## Mouse NSC-34 nuclear proteins captured by Malat1 fragment 4 versus a control RNA

Fragment 4 is the fourth of 14 consecutive 500-nucleotide segments of mouse Malat1, a nuclear long non-coding RNA, counted from the 5′ end. It was transcribed in vitro with a biotin-binding aptamer and bound to streptavidin beads. The beads were incubated with nuclear extract of NSC-34 motor-neuron-like cells. Proteins retained were compared with those on an unrelated control RNA by dimethyl labelling with a label swap.

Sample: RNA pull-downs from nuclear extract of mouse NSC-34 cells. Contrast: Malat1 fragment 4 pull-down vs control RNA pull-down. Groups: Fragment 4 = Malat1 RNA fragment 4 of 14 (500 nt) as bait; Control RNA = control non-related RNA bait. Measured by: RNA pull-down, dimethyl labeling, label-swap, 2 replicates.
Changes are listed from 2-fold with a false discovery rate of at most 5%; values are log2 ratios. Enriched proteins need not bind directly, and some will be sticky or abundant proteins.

Of 672 proteins tested, 16 were enriched.

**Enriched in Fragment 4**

| Symbol | Protein id | Log2 ratio | Same direction in |
| --- | --- | --- | --- |
| Sub1 | P11031 | +1.9 | 2/2 |
| Zranb2 | Q9R020 | +1.9 | 2/2 |
| Ubtf | P25976 | +1.8 | 2/2 |
| Hmgb1 | P63158 | +1.8 | 2/2 |
| Brd3 | Q8K2F0 | +1.7 | 2/2 |
| Nolc1 | E9Q5C9 | +1.7 | 2/2 |
| Hnrnpa2b1 | O88569 | +1.6 | 2/2 |
| Srsf2 | Q62093 | +1.6 | 2/2 |
| Dek | Q7TNV0 | +1.5 | 2/2 |
| Arl6ip4 | Q9JM93 | +1.5 | 2/2 |
| Myef2 | Q8C854 | +1.5 | 2/2 |
| Brd2 | Q7JJ13 | +1.5 | 2/2 |
| Hnrnpa1 | P49312 | +1.3 | 2/2 |
| Adar | Q99MU3 | +1.1 | 2/2 |
| Chd9/Chd8/Chd6 | Q8BYH8 | +1.1 | 2/2 |
| Srsf4 | Q8VE97 | +1.0 | 2/2 |

Enriched proteins mix splicing and RNA-processing factors with chromatin proteins. The splicing and RNA-processing group includes Srsf2, Srsf4, Zranb2, hnRNP A1, hnRNP A2/B1 and Adar. The chromatin group includes Sub1, Hmgb1, Brd2, Brd3, Dek and Ubtf. SR proteins such as Srsf2 are characteristic of nuclear speckles, where Malat1 resides.